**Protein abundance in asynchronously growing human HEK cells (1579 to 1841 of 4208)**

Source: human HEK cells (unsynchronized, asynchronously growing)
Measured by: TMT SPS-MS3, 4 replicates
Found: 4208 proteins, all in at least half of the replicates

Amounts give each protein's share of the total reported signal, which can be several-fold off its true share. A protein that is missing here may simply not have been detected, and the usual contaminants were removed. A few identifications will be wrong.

1579. CNN3 Calponin-3 [Q15417]  0.016%
1580. BROX BRO1 domain-containing protein BROX [Q5VW32]  0.016%
1581. RPL19 Large ribosomal subunit protein eL19 [P84098]  0.016%
1582. DBR1 Lariat debranching enzyme [Q9UK59]  0.016%
1583. CDC73 Parafibromin [Q6P1J9]  0.016%
1584. FARSA Phenylalanine--tRNA ligase alpha subunit [K7ER00]  0.016%
1585. NIPSNAP1 Protein NipSnap homolog 1 [Q9BPW8]  0.016%
1586. GHITM Growth hormone-inducible transmembrane protein [Q9H3K2]  0.016%
1587. TRA2B Transformer-2 protein homolog beta [P62995]  0.016%
1588. SMAP Small acidic protein [O00193]  0.016%
1589. EWSR1 RNA-binding protein EWS [Q01844]  0.016%
1590. TJP1 Tight junction protein 1 (Zona occludens 1), isoform CRA_a [G3V1L9]  0.016%
1591. SEC24A Protein transport protein Sec24A [O95486]  0.016%
1592. EXOC7 Exocyst complex component 7 [Q9UPT5]  0.016%
1593. PLRG1 Pleiotropic regulator 1 [O43660]  0.016%
1594. INTS11 Integrator complex subunit 11 [Q5TA45]  0.016%
1595. EHD2 EH domain-containing protein 2 [Q9NZN4]  0.016%
1596. SERPINB1 Leukocyte elastase inhibitor [P30740]  0.016%
1597. HSDL1 Inactive hydroxysteroid dehydrogenase-like protein 1 [Q3SXM5]  0.016%
1598. TPD52 Tumor protein D52 [P55327]  0.016%
1599. TBL2 Transducin beta-like protein 2 [Q9Y4P3]  0.016%
1600. SNX12 Sorting nexin-12 [A0A087X0R6]  0.016%
1601. HACD3 Very-long-chain (3R)-3-hydroxyacyl-CoA dehydratase [H3BS72]  0.016%
1602. RRS1 Ribosome biogenesis regulatory protein homolog [Q15050]  0.016%
1603. CMSS1 Protein CMSS1 [Q9BQ75]  0.016%
1604. RPS6KA1 Ribosomal protein S6 kinase alpha-1 [Q15418]  0.016%
1605. XPOT Exportin-T [O43592]  0.016%
1606. ZNF622 Cytoplasmic 60S subunit biogenesis factor ZNF622 [Q969S3]  0.016%
1607. S100A13 Protein S100-A13 [Q99584]  0.016%
1608. CSK Tyrosine-protein kinase CSK [P41240]  0.016%
1609. ELOB Elongin-B [Q15370]  0.016%
1610. CCDC175 Coiled-coil domain-containing protein 175 [A0A0A0MTQ8]  0.016%
1611. RER1 Protein RER1 [O15258]  0.016%
1612. ITSN1 Intersectin-1 [Q15811]  0.016%
1613. BICD2 Protein bicaudal D homolog 2 [Q8TD16]  0.016%
1614. ESYT2 Extended synaptotagmin-2 [A0FGR8]  0.016%
1615. DCXR L-xylulose reductase [Q7Z4W1]  0.016%
1616. RECQL5 ATP-dependent DNA helicase Q5 [O94762]  0.016%
1617. RSU1 Ras suppressor protein 1 [Q15404]  0.016%
1618. EIF3G Eukaryotic translation initiation factor 3 subunit G [O75821]  0.016%
1619. GALE UDP-glucose 4-epimerase [Q14376]  0.016%
1620. SGTB Small glutamine-rich tetratricopeptide repeat-containing protein beta [Q96EQ0]  0.016%
1621. RAE1 mRNA export factor RAE1 [P78406]  0.016%
1622. BOP1 Ribosome biogenesis protein BOP1 [Q14137]  0.016%
1623. RPP38 Ribonuclease P protein subunit p38 [P78345]  0.016%
1624. AK4 Adenylate kinase 4, mitochondrial [P27144]  0.016%
1625. KRI1 Protein KRI1 homolog [Q8N9T8]  0.016%
1626. MAD1L1 Mitotic spindle assembly checkpoint protein MAD1 [Q9Y6D9]  0.016%
1627. TBC1D4 TBC1 domain family member 4 [O60343]  0.016%
1628. DDX41 Probable ATP-dependent RNA helicase DDX41 [J3KNN5]  0.016%
1629. PRMT5 Protein arginine N-methyltransferase 5 [O14744]  0.016%
1630. CIP2A Protein CIP2A [A0A087X211]  0.016%
1631. CSRP1 Cysteine and glycine-rich protein 1 [P21291]  0.015%
1632. TRIP11 Thyroid receptor-interacting protein 11 [Q15643]  0.015%
1633. POGLUT3 Protein O-glucosyltransferase 3 [Q7Z4H8]  0.015%
1634. OCIAD2 OCIA domain-containing protein 2 [Q56VL3]  0.015%
1635. NKRF NF-kappa-B-repressing factor [O15226]  0.015%
1636. COLGALT1 Procollagen galactosyltransferase 1 [Q8NBJ5]  0.015%
1637. LRRC40 Leucine-rich repeat-containing protein 40 [Q9H9A6]  0.015%
1638. SIRT5 NAD-dependent protein deacylase sirtuin-5, mitochondrial [Q9NXA8]  0.015%
1639. TXLNG Gamma-taxilin [Q9NUQ3]  0.015%
1640. HERC4 Probable E3 ubiquitin-protein ligase HERC4 [Q5GLZ8]  0.015%
1641. NCLN BOS complex subunit NCLN [Q969V3]  0.015%
1642. TFG Protein TFG [Q92734]  0.015%
1643. PALS2 Protein PALS2 [Q9NZW5]  0.015%
1644. HINT1 Adenosine 5'-monophosphoramidase HINT1 [P49773]  0.015%
1645. hCG_1984214 HCG1984214, isoform CRA_a [I3L0E3]  0.015%
1646. MRPL43 Large ribosomal subunit protein mL43 [Q8N983]  0.015%
1647. EPCAM Epithelial cell adhesion molecule [B5MCA4]  0.015%
1648. STOML2 Stomatin-like protein 2, mitochondrial [Q9UJZ1]  0.015%
1649. SNRNP40 U5 small nuclear ribonucleoprotein 40 kDa protein [Q96DI7]  0.015%
1650. POLDIP2 Polymerase delta-interacting protein 2 [Q9Y2S7]  0.015%
1651. KLHL22 Kelch-like protein 22 [Q53GT1]  0.015%
1652. ADRM1 Proteasomal ubiquitin receptor ADRM1 [Q16186]  0.015%
1653. XPO7 Exportin-7 [E7ESC6]  0.015%
1654. FDXR NADPH:adrenodoxin oxidoreductase, mitochondrial [P22570]  0.015%
1655. CHUK Inhibitor of nuclear factor kappa-B kinase subunit alpha [O15111]  0.015%
1656. DDB2 DNA damage-binding protein 2 [Q92466]  0.015%
1657. MIPEP Mitochondrial intermediate peptidase [Q99797]  0.015%
1658. ALYREF THO complex subunit 4 [E9PB61]  0.015%
1659. SOD1 Superoxide dismutase [Cu-Zn] [P00441]  0.015%
1660. EMC1 ER membrane protein complex subunit 1 [Q8N766]  0.015%
1661. PRP4K Serine/threonine-protein kinase PRP4 homolog [Q13523]  0.015%
1662. NUP85 Nuclear pore complex protein Nup85 [Q9BW27]  0.015%
1663. UBLCP1 Ubiquitin-like domain-containing CTD phosphatase 1 [Q8WVY7]  0.015%
1664. COA3 Cytochrome c oxidase assembly factor 3 homolog, mitochondrial [Q9Y2R0]  0.015%
1665. ATXN2 Ataxin-2 [Q99700]  0.015%
1666. SDF2L1 Stromal cell-derived factor 2-like protein 1 [Q9HCN8]  0.015%
1667. PIK3R4 Phosphoinositide 3-kinase regulatory subunit 4 [Q99570]  0.015%
1668. MAGEB2 Melanoma-associated antigen B2 [O15479]  0.015%
1669. COG2 Conserved oligomeric Golgi complex subunit 2 [Q14746]  0.015%
1670. ARPC5L Actin-related protein 2/3 complex subunit 5-like protein [Q9BPX5]  0.015%
1671. ASAH1 Acid ceramidase [Q13510]  0.015%
1672. MRPL37 Large ribosomal subunit protein mL37 [Q9BZE1]  0.015%
1673. SUMO1 Small ubiquitin-related modifier 1 [B8ZZN6]  0.015%
1674. PPP2R2A Serine/threonine-protein phosphatase 2A 55 kDa regulatory subunit B alpha isoform [P63151]  0.015%
1675. NUP107 Nuclear pore complex protein Nup107 [P57740]  0.015%
1676. UTP25 U3 small nucleolar RNA-associated protein 25 homolog [Q68CQ4]  0.015%
1677. SSBP1 Single-stranded DNA-binding protein, mitochondrial [Q04837]  0.015%
1678. PTMA Prothymosin alpha [H7C2N1]  0.015%
1679. TM9SF3 Transmembrane 9 superfamily member 3 [Q9HD45]  0.015%
1680. CAPZA2 F-actin-capping protein subunit alpha-2 [P47755]  0.015%
1681. SKIC8 Superkiller complex protein 8 [Q9GZS3]  0.015%
1682. CASP6 Caspase-6 [P55212]  0.015%
1683. RHOF Rho-related GTP-binding protein RhoF [Q9HBH0]  0.015%
1684. CIAPIN1 Anamorsin [Q6FI81]  0.015%
1685. SNU13 NHP2-like protein 1 [A0A3B3IUA2]  0.015%
1686. ZC3HAV1 Zinc finger CCCH-type antiviral protein 1 [C9J6P4]  0.015%
1687. P3H1 Prolyl 3-hydroxylase 1 [Q32P28]  0.015%
1688. NOB1 RNA-binding protein NOB1 [Q9ULX3]  0.015%
1689. FAHD1 Oxaloacetate tautomerase FAHD1, mitochondrial [Q6P587]  0.015%
1690. RPL11 Large ribosomal subunit protein uL5 [P62913]  0.015%
1691. ARMCX3 Armadillo repeat-containing X-linked protein 3 [Q9UH62]  0.015%
1692. RCC1 Regulator of chromosome condensation [P18754]  0.015%
1693. KIAA2013 Uncharacterized protein KIAA2013 [Q8IYS2]  0.015%
1694. FBXO2 F-box only protein 2 [Q9UK22]  0.015%
1695. FKBP2 Peptidyl-prolyl cis-trans isomerase FKBP2 [P26885]  0.015%
1696. RELA Transcription factor p65 [Q04206]  0.015%
1697. AKR7A2 Aflatoxin B1 aldehyde reductase member 2 [O43488]  0.015%
1698. MVD Diphosphomevalonate decarboxylase [P53602]  0.015%
1699. DHX37 Probable ATP-dependent RNA helicase DHX37 [Q8IY37]  0.015%
1700. VTA1 Vacuolar protein sorting-associated protein VTA1 homolog [Q9NP79]  0.015%
1701. RHOB Rho-related GTP-binding protein RhoB [P62745]  0.015%
1702. IWS1 Protein IWS1 homolog [Q96ST2]  0.015%
1703. IRF2BPL Probable E3 ubiquitin-protein ligase IRF2BPL [Q9H1B7]  0.015%
1704. OXA1L Mitochondrial inner membrane protein OXA1L [J3KNA0]  0.015%
1705. PTCD3 Small ribosomal subunit protein mS39 [Q96EY7]  0.015%
1706. TBK1 Serine/threonine-protein kinase TBK1 [Q9UHD2]  0.015%
1707. HK2 Hexokinase-2 [P52789]  0.015%
1708. COPS5 COP9 signalosome complex subunit 5 [Q92905]  0.015%
1709. ATP6V1H V-type proton ATPase subunit H [Q9UI12]  0.015%
1710. MTHFS 5-formyltetrahydrofolate cyclo-ligase [A0A0U1RQM3]  0.015%
1711. PCID2 PCI domain-containing protein 2 [Q5JVF3]  0.015%
1712. NCAPG Condensin complex subunit 3 [Q9BPX3]  0.015%
1713. WDR18 WD repeat-containing protein 18 [Q9BV38]  0.015%
1714. SOD2 Superoxide dismutase [Mn], mitochondrial [P04179]  0.015%
1715. SPATS2L SPATS2-like protein [Q9NUQ6]  0.015%
1716. NDUFA12 NADH dehydrogenase [ubiquinone] 1 alpha subcomplex subunit 12 [Q9UI09]  0.015%
1717. HLTF Helicase-like transcription factor [Q14527]  0.015%
1718. TXNL4A Thioredoxin-like protein 4A [P83876]  0.015%
1719. ATP6V1B2 V-type proton ATPase subunit B, brain isoform [P21281]  0.015%
1720. GMPPA Mannose-1-phosphate guanylyltransferase regulatory subunit alpha [Q96IJ6]  0.015%
1721. UBQLN2 Ubiquilin-2 [Q9UHD9]  0.015%
1722. CASP7 Caspase-7 [P55210]  0.015%
1723. PTPRF Receptor-type tyrosine-protein phosphatase F [P10586]  0.015%
1724. RPRD1A Regulation of nuclear pre-mRNA domain-containing protein 1A [Q96P16]  0.014%
1725. GNA11 Guanine nucleotide-binding protein subunit alpha-11 [P29992]  0.014%
1726. DCAF7 DDB1- and CUL4-associated factor 7 [P61962]  0.014%
1727. CSTF2 Cleavage stimulation factor subunit 2 [E7EWR4]  0.014%
1728. TRIM47 E3 ubiquitin-protein ligase TRIM47 [Q96LD4]  0.014%
1729. RPL22 Large ribosomal subunit protein eL22 [P35268]  0.014%
1730. WDR82 WD repeat-containing protein 82 [Q6UXN9]  0.014%
1731. CHD2 Chromodomain-helicase-DNA-binding protein 2 [O14647]  0.014%
1732. DHFR Dihydrofolate reductase [P00374]  0.014%
1733. AGPS Alkyldihydroxyacetonephosphate synthase, peroxisomal [O00116]  0.014%
1734. MAP2K1 Dual specificity mitogen-activated protein kinase kinase 1 [Q02750]  0.014%
1735. TNPO3 Transportin-3 [C9J7E5]  0.014%
1736. BAG3 BAG family molecular chaperone regulator 3 [O95817]  0.014%
1737. NOL7 U3 small nucleolar RNA-associated protein NOL7 [Q9UMY1]  0.014%
1738. GTPBP1 GTP-binding protein 1 [O00178]  0.014%
1739. THYN1 Thymocyte nuclear protein 1 [Q9P016]  0.014%
1740. TRIM24 Transcription intermediary factor 1-alpha [O15164]  0.014%
1741. TDP2 Tyrosyl-DNA phosphodiesterase 2 [O95551]  0.014%
1742. MT-ATP6 ATP synthase F(0) complex subunit a [P00846]  0.014%
1743. RDH11 Retinol dehydrogenase 11 [Q8TC12]  0.014%
1744. ARFIP1 Arfaptin-1 [P53367]  0.014%
1745. MRPL14 Large ribosomal subunit protein uL14m [Q6P1L8]  0.014%
1746. USP13 Ubiquitin carboxyl-terminal hydrolase 13 [Q92995]  0.014%
1747. PARVA Alpha-parvin [J3KNQ4]  0.014%
1748. TMX3 Protein disulfide-isomerase TMX3 [Q96JJ7]  0.014%
1749. GRB2 Growth factor receptor-bound protein 2 [P62993]  0.014%
1750. SNX6 Sorting nexin [A0A0A0MRI2]  0.014%
1751. MRPL46 Large ribosomal subunit protein mL46 [Q9H2W6]  0.014%
1752. PPFIA1 Liprin-alpha-1 [Q13136]  0.014%
1753. HMGB3 High mobility group protein B3 [O15347]  0.014%
1754. UBXN4 UBX domain-containing protein 4 [Q92575]  0.014%
1755. PRRC1 Protein PRRC1 [Q96M27]  0.014%
1756. NDUFS3 NADH dehydrogenase [ubiquinone] iron-sulfur protein 3, mitochondrial [O75489]  0.014%
1757. IDI1 Isopentenyl-diphosphate Delta-isomerase 1 [Q13907]  0.014%
1758. UBE3C Ubiquitin-protein ligase E3C [Q15386]  0.014%
1759. TXNDC17 Thioredoxin domain-containing protein 17 [Q9BRA2]  0.014%
1760. WDR74 WD repeat-containing protein 74 [Q6RFH5]  0.014%
1761. AP1M1 AP-1 complex subunit mu-1 [Q9BXS5]  0.014%
1762. STT3B Dolichyl-diphosphooligosaccharide--protein glycosyltransferase subunit STT3B [Q8TCJ2]  0.014%
1763. RRP7A Ribosomal RNA-processing protein 7 homolog A [Q9Y3A4]  0.014%
1764. LARS2 Leucine--tRNA ligase, mitochondrial [Q15031]  0.014%
1765. ANKHD1 Ankyrin repeat and KH domain-containing protein 1 [Q8IWZ3]  0.014%
1766. ZPR1 Zinc finger protein ZPR1 [O75312]  0.014%
1767. SEC63 Translocation protein SEC63 homolog [Q9UGP8]  0.014%
1768. SRM Spermidine synthase [P19623]  0.014%
1769. SERPINB9 Serpin B9 [P50453]  0.014%
1770. COPS7B COP9 signalosome complex subunit 7b [Q9H9Q2]  0.014%
1771. SNRPE Small nuclear ribonucleoprotein E [P62304]  0.014%
1772. UBE2M NEDD8-conjugating enzyme Ubc12 [P61081]  0.014%
1773. RACGAP1 Rac GTPase-activating protein 1 [Q9H0H5]  0.014%
1774. ADISSP Adipose-secreted signaling protein [Q9GZN8]  0.014%
1775. PTK7 Inactive tyrosine-protein kinase 7 [Q13308]  0.014%
1776. AMPD2 AMP deaminase 2 [Q01433]  0.014%
1777. UFD1 Ubiquitin recognition factor in ER-associated degradation protein 1 [Q92890]  0.014%
1778. SH3KBP1 SH3 domain-containing kinase-binding protein 1 [Q96B97]  0.014%
1779. ARHGAP1 Rho GTPase-activating protein 1 [Q07960]  0.014%
1780. CHMP1A Charged multivesicular body protein 1a [Q9HD42]  0.014%
1781. DNAJC10 DnaJ homolog subfamily C member 10 [Q8IXB1]  0.014%
1782. GIT1 ARF GTPase-activating protein GIT1 [Q9Y2X7]  0.014%
1783. NAA25 N-alpha-acetyltransferase 25, NatB auxiliary subunit [Q14CX7]  0.014%
1784. SPTLC2 Serine palmitoyltransferase 2 [O15270]  0.014%
1785. HIBCH 3-hydroxyisobutyryl-CoA hydrolase, mitochondrial [Q6NVY1]  0.014%
1786. NEK9 Serine/threonine-protein kinase Nek9 [Q8TD19]  0.014%
1787. CTR9 RNA polymerase-associated protein CTR9 homolog [Q6PD62]  0.014%
1788. DNAJB11 DnaJ homolog subfamily B member 11 [Q9UBS4]  0.014%
1789. MTPAP Poly(A) RNA polymerase, mitochondrial [Q9NVV4]  0.014%
1790. UBE3A Ubiquitin-protein ligase E3A [Q05086]  0.014%
1791. SLC1A5 Neutral amino acid transporter B(0) [Q15758]  0.014%
1792. PES1 Pescadillo homolog [O00541]  0.014%
1793. UBE2V2 Ubiquitin-conjugating enzyme E2 variant 2 [Q15819]  0.014%
1794. TUBGCP3 Gamma-tubulin complex component 3 [Q96CW5]  0.014%
1795. NT5DC3 5'-nucleotidase domain-containing protein 3 [Q86UY8]  0.014%
1796. MIA3 Transport and Golgi organization protein 1 homolog [Q5JRA6]  0.014%
1797. SEC24B Protein transport protein Sec24B [O95487]  0.014%
1798. THG1L Probable tRNA(His) guanylyltransferase [Q9NWX6]  0.014%
1799. TXNDC12 Thioredoxin domain-containing protein 12 [O95881]  0.014%
1800. DDX49 Probable ATP-dependent RNA helicase DDX49 [Q9Y6V7]  0.014%
1801. MCAT Malonyl-CoA-acyl carrier protein transacylase, mitochondrial [Q8IVS2]  0.014%
1802. DAZAP1 DAZ-associated protein 1 [Q96EP5]  0.014%
1803. SLC25A12 Electrogenic aspartate/glutamate antiporter SLC25A12, mitochondrial [O75746]  0.014%
1804. CORO1C Coronin-1C [Q9ULV4]  0.014%
1805. UBA5 Ubiquitin-like modifier-activating enzyme 5 [Q9GZZ9]  0.014%
1806. SPTBN2 Spectrin beta chain, non-erythrocytic 2 [O15020]  0.014%
1807. LTV1 Protein LTV1 homolog [Q96GA3]  0.014%
1808. EMC7 Endoplasmic reticulum membrane protein complex subunit 7 [Q9NPA0]  0.014%
1809. WDR5 WD repeat-containing protein 5 [P61964]  0.014%
1810. CIT Citron Rho-interacting kinase [O14578]  0.014%
1811. SLC25A22 Mitochondrial glutamate carrier 1 [Q9H936]  0.014%
1812. EIF3I Eukaryotic translation initiation factor 3 subunit I [Q13347]  0.014%
1813. SLTM SAFB-like transcription modulator [Q9NWH9]  0.014%
1814. LGALS3BP Galectin-3-binding protein [Q08380]  0.014%
1815. PDP1 [Pyruvate dehydrogenase [acetyl-transferring]]-phosphatase 1, mitochondrial [Q9P0J1]  0.014%
1816. PPIH Peptidyl-prolyl cis-trans isomerase H [O43447]  0.014%
1817. NDRG1 Protein NDRG1 [Q92597]  0.014%
1818. KIF21A Kinesin-like protein KIF21A [Q7Z4S6]  0.014%
1819. HERC2 E3 ubiquitin-protein ligase HERC2 [O95714]  0.014%
1820. NAT14 Probable N-acetyltransferase 14 [Q8WUY8]  0.014%
1821. CIRBP Cold-inducible RNA-binding protein [Q14011]  0.014%
1822. SNRPD3 Small nuclear ribonucleoprotein Sm D3 [P62318]  0.014%
1823. NOC2L Nucleolar complex protein 2 homolog [Q9Y3T9]  0.013%
1824. PRKAA1 5'-AMP-activated protein kinase catalytic subunit alpha-1 [Q13131]  0.013%
1825. ZNF207 BUB3-interacting and GLEBS motif-containing protein ZNF207 [O43670]  0.013%
1826. SLC25A11 Mitochondrial 2-oxoglutarate/malate carrier protein [Q02978]  0.013%
1827. NOP9 Nucleolar protein 9 [Q86U38]  0.013%
1828. FBXO22 F-box only protein 22 [Q8NEZ5]  0.013%
1829. GABARAPL2 Gamma-aminobutyric acid receptor-associated protein-like 2 [P60520]  0.013%
1830. STAM Signal transducing adapter molecule 1 [Q92783]  0.013%
1831. RBM12B RNA-binding protein 12B [Q8IXT5]  0.013%
1832. RAD21 Double-strand-break repair protein rad21 homolog [O60216]  0.013%
1833. MED16 Mediator of RNA polymerase II transcription subunit 16 [Q9Y2X0]  0.013%
1834. MOB1B MOB kinase activator 1B [Q7L9L4]  0.013%
1835. POLR3E DNA-directed RNA polymerase III subunit RPC5 [Q9NVU0]  0.013%
1836. GLMN Glomulin [Q92990]  0.013%
1837. SLC30A9 Proton-coupled zinc antiporter SLC30A9, mitochondrial [Q6PML9]  0.013%
1838. ABHD11 sn-1-specific diacylglycerol lipase ABHD11 [Q8NFV4]  0.013%
1839. RRP15 RRP15-like protein [Q9Y3B9]  0.013%
1840. VCAN Versican core protein [P13611]  0.013%
1841. PLA2G4A Cytosolic phospholipase A2 [P47712]  0.013%